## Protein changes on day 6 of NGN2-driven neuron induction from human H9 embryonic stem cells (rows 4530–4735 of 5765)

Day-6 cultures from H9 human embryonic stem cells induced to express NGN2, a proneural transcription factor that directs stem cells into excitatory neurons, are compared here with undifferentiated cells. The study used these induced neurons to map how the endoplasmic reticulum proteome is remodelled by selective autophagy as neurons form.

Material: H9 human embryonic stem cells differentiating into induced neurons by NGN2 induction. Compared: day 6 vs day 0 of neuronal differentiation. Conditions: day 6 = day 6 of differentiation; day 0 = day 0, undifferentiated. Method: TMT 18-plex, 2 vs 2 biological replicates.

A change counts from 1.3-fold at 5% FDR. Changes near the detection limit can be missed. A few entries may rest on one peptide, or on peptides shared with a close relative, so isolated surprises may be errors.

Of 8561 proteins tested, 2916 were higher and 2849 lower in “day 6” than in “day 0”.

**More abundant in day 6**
MAPK8: 1.5x, q=1e-05; PTPN21: 1.5x, q=1e-05; TMED7: 1.5x, q=0.0009; MYO9A: 1.5x, q=8e-06; XXYLT1: 1.5x, q=6e-06; PGRMC1: 1.5x, q=5e-05; UBE2G2: 1.5x, q=1e-05; RSPRY1: 1.5x, q=1e-05; HARS1: 1.5x, q=6e-06; UNC13B: 1.5x, q=7e-06; PHKA1: 1.5x, q=2e-05; RDX: 1.5x, q=6e-06; AP1S1: 1.5x, q=6e-06; COQ5: 1.5x, q=6e-06; LAMC1: 1.5x, q=0.003; YWHAZ: 1.5x, q=0.0006; ZFP64: 1.5x, q=0.006; NANS: 1.5x, q=1e-05; MPP2: 1.5x, q=6e-06; GRIPAP1: 1.5x, q=0.0001; MAVS: 1.5x, q=6e-06; TTBK2: 1.5x, q=7e-05; EXOC8: 1.5x, q=9e-06; NDUFA3: 1.5x, q=0.0002; RAD23B: 1.5x, q=6e-06.
HADHB: 1.5x, q=1e-05; RUSC2: 1.5x, q=0.0005; PPP1R7: 1.5x, q=1e-05; SIAE: 1.5x, q=4e-05; RPIA: 1.5x, q=2e-05; MBTPS1: 1.5x, q=1e-05; SEL1L: 1.5x, q=9e-06; GSE1: 1.5x, q=4e-05; SPSB3: 1.5x, q=0.002; SERPINB1: 1.5x, q=7e-06; CPNE9: 1.5x, q=0.0005; RRN3: 1.5x, q=7e-06; HS2ST1: 1.5x, q=0.0003; PHLDB2: 1.5x, q=7e-06; ACSS3: 1.5x, q=1e-05; PPP4R2: 1.5x, q=7e-06; USP13: 1.5x, q=7e-06; PLXNB2: 1.5x, q=2e-05; ACTMAP: 1.5x, q=0.0007; ARL5A: 1.5x, q=5e-05; STARD10: 1.5x, q=0.0003; PHTF2: 1.5x, q=0.0008; MARF1: 1.5x, q=7e-06; RAB14: 1.5x, q=9e-05; UBAC2: 1.5x, q=5e-05.
FRMD4A: 1.5x, q=5e-05; SIMC1: 1.5x, q=4e-05; TGFB3: 1.5x, q=0.003; GPR89B: 1.5x, q=0.0002; BTBD9: 1.5x, q=0.001; KLHL25: 1.5x, q=0.0002; DICER1: 1.5x, q=7e-06; NCOA2: 1.5x, q=7e-06; SEMA4G: 1.5x, q=0.001; TMED4: 1.5x, q=7e-05; SNX25: 1.5x, q=5e-05; MKRN2: 1.5x, q=8e-06; PPP1R37: 1.5x, q=0.007; FH: 1.5x, q=8e-06; ABRAXAS2: 1.5x, q=0.0001; NTAQ1: 1.5x, q=1e-05; PITPNA: 1.5x, q=4e-05; CEP78: 1.5x, q=3e-05; RAP1B: 1.5x, q=1e-05; COX6B1: 1.5x, q=0.0007; MTMR9: 1.5x, q=2e-05; UBR3: 1.5x, q=6e-05; MACF1: 1.5x, q=8e-06; AARS2: 1.5x, q=8e-06; PAM: 1.5x, q=8e-06.
TXNDC11: 1.5x, q=0.0002; BLTP1: 1.5x, q=1e-05; DEPTOR: 1.5x, q=0.001; RAD54L2: 1.5x, q=1e-05; FAM98B: 1.5x, q=8e-06; PRKX: 1.5x, q=6e-05; LCMT2: 1.5x, q=2e-05; CYB5B: 1.5x, q=0.0006; TINAGL1: 1.5x, q=0.02; DGKH: 1.5x, q=0.0003; CMPK1: 1.5x, q=1e-05; ADD2: 1.5x, q=9e-06; KANSL3: 1.5x, q=0.004; BCKDHA: 1.5x, q=9e-06; ACTN1: 1.5x, q=2e-05; DNAJC5: 1.5x, q=0.001; ATP6V1F: 1.5x, q=6e-05; ADCY3: 1.5x, q=0.004; NDUFV1: 1.5x, q=4e-05; LMAN1: 1.5x, q=0.0001; BIN1: 1.5x, q=9e-06; IGF1R: 1.5x, q=9e-06; PDIA6: 1.5x, q=1e-05; PPA2: 1.5x, q=4e-05; TCF12: 1.5x, q=9e-06.
MRPL23: 1.5x, q=0.007; SEC22A: 1.5x, q=0.005; SELENOH: 1.5x, q=1e-05.

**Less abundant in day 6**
ACTG1: 1.5x, q=0.03; PRKD2: 1.5x, q=4e-05; BDH1: 1.5x, q=0.0005; RBM17: 1.5x, q=3e-05; WRAP53: 1.5x, q=3e-05; TAF7: 1.5x, q=0.0001; PPM1B: 1.5x, q=1e-05; NAMPT: 1.5x, q=1e-05; KIF7: 1.5x, q=0.0003; BLTP3B: 1.5x, q=0.0001.
EIF2B4: 1.5x, q=2e-05; ASB6: 1.5x, q=2e-05; ZMPSTE24: 1.5x, q=2e-05; PNMA8A: 1.5x, q=0.001; TCP1: 1.5x, q=2e-05; ECHDC3: 1.5x, q=3e-05; DCAF11: 1.5x, q=0.0003; SGO1: 1.5x, q=0.001; CLPX: 1.5x, q=1e-05; MEMO1: 1.5x, q=1e-05.
RHEB: 1.5x, q=1e-05; TSPYL2: 1.5x, q=0.0001; RCC1L: 1.5x, q=7e-05; RIMS2: 1.5x, q=0.0002; EXOSC4: 1.5x, q=0.0003; YTHDC1: 1.5x, q=0.0002; METTL15: 1.5x, q=0.0001; L3MBTL2: 1.5x, q=7e-05; MED15: 1.5x, q=0.0001; TOMM40: 1.5x, q=1e-05.
TDP2: 1.5x, q=0.0001; ANPEP: 1.5x, q=1e-05; ZSWIM3: 1.5x, q=0.005; ITGAV: 1.5x, q=1e-05; SARAF: 1.5x, q=0.0001; MAPK3: 1.5x, q=7e-05; CAMKMT: 1.5x, q=0.0001; CCT3: 1.5x, q=1e-05; SPICE1: 1.5x, q=1e-05; RFC4: 1.5x, q=2e-05.
NEPRO: 1.5x, q=2e-05; INO80: 1.5x, q=0.0008; CCDC18: 1.5x, q=0.02; STOM: 1.5x, q=4e-05; NAA20: 1.5x, q=1e-05; SMG7: 1.5x, q=4e-05; TBC1D15: 1.5x, q=4e-05; MRPS7: 1.5x, q=1e-05; PSMB3: 1.5x, q=1e-05; TAF8: 1.5x, q=0.0002.
STAT6: 1.5x, q=0.0002; SGCE: 1.5x, q=0.0002; CLIC6: 1.5x, q=0.002; TRMT12: 1.5x, q=3e-05; LYPLA2: 1.5x, q=9e-05; MORC2: 1.5x, q=1e-05; CHFR: 1.5x, q=0.001; MACO1: 1.4x, q=0.0004; ANAPC1: 1.4x, q=1e-05; LINGO1: 1.4x, q=0.002.
BZW1: 1.4x, q=1e-05; MCM9: 1.4x, q=0.0002; SART1: 1.4x, q=2e-05; GTF2H4: 1.4x, q=3e-05; IPO7: 1.4x, q=1e-05; SNX16: 1.4x, q=0.03; GRPEL1: 1.4x, q=6e-05; RPP25L: 1.4x, q=3e-05; FAHD2A: 1.4x, q=6e-05; ZNF174: 1.4x, q=0.002.
SALL3: 1.4x, q=9e-05; BSDC1: 1.4x, q=0.0007; CNOT2: 1.4x, q=1e-05; PUM1: 1.4x, q=1e-05; RANBP6: 1.4x, q=2e-05; XRCC4: 1.4x, q=0.0007; SLC45A4: 1.4x, q=0.0001; QARS1: 1.4x, q=2e-05; PRR36: 1.4x, q=0.0006; MRFAP1: 1.4x, q=7e-05.
TRIP13: 1.4x, q=1e-05; OSTF1: 1.4x, q=1e-05; CHEK2: 1.4x, q=0.0008; PSMA5: 1.4x, q=0.0001; USP8: 1.4x, q=1e-05; CPSF1: 1.4x, q=1e-05; WDR45: 1.4x, q=0.001; IARS1: 1.4x, q=1e-05; PSMD11: 1.4x, q=2e-05; ARL2: 1.4x, q=4e-05.
FAM118B: 1.4x, q=0.0001; PDZD11: 1.4x, q=0.0009; NMT1: 1.4x, q=1e-05; THOP1: 1.4x, q=1e-05; GTF2H1: 1.4x, q=0.001; RAB3GAP2: 1.4x, q=1e-05; GON4L: 1.4x, q=1e-05; MAD2L2: 1.4x, q=0.0001; FASTKD1: 1.4x, q=1e-05; SRBD1: 1.4x, q=4e-05.
PTK2B: 1.4x, q=0.005; CLSPN: 1.4x, q=0.0001; AKIRIN2: 1.4x, q=0.0003.